AIG2LA – AIG2-like protein A in Arabidopsis thaliana

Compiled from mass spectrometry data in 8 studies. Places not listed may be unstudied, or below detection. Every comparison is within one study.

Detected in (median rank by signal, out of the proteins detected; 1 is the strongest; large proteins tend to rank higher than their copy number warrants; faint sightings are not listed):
seed; rank 160 of 1400 (3 studies, 150 to 260)
dry seed; rank 300 of 2800 (1 study)
cultured cells; rank 850 of 3500 (1 study)
seedling; rank 2600 of 4500 (2 studies, 2400 to 2800)

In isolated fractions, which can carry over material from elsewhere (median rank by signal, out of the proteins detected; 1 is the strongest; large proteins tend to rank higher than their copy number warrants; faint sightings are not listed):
seed, monosomes; rank 190 of 6300 (1 study)
seed, polysomes; rank 320 of 5300 (1 study)

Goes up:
Cvi-0 vs Col-0, imbibed seeds, monosomal fraction — seeds of Arabidopsis thaliana accession Cvi-0 vs seeds of Arabidopsis thaliana accession Col-0 — 8.4x (n=3)
Cvi-0 vs Col-0, imbibed seeds, polysomal fraction — seeds of Arabidopsis thaliana accession Cvi-0 vs seeds of Arabidopsis thaliana accession Col-0 — 6.5x (n=3)

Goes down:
phosphate vs phosphate-starved — Arabidopsis thaliana suspension cell cultures — 2.4x (n=4)
phosphite vs phosphate-starved — Arabidopsis thaliana suspension cell cultures — 1.6x (n=4)
YFP-AFP2 overexpression vs dwa1 dwa2 double mutant, both in dwa1 dwa2 background — dry seeds of Arabidopsis thaliana — 3x (n=3)
26 h vs 6 h after imbibition — seeds of Arabidopsis thaliana Col-0 — 1.6x (n=3)
48 h vs 26 h after imbibition — seeds of Arabidopsis thaliana Col-0 — 6x (n=3)
72 h vs 48 h after imbibition — seeds of Arabidopsis thaliana Col-0 — 3.4x (n=3)
24 h white light vs 0 h (etiolated) — whole seedlings of Arabidopsis thaliana Col-0 grown 3 days in the dark — 3.4x (n=3)
48 h white light vs 0 h (etiolated) — whole seedlings of Arabidopsis thaliana Col-0 grown 3 days in the dark — 18x (n=3)
72 h white light vs 0 h (etiolated) — whole seedlings of Arabidopsis thaliana Col-0 grown 3 days in the dark — 34x (n=3)
96 h white light vs 0 h (etiolated) — whole seedlings of Arabidopsis thaliana Col-0 grown 3 days in the dark — 11x (n=3)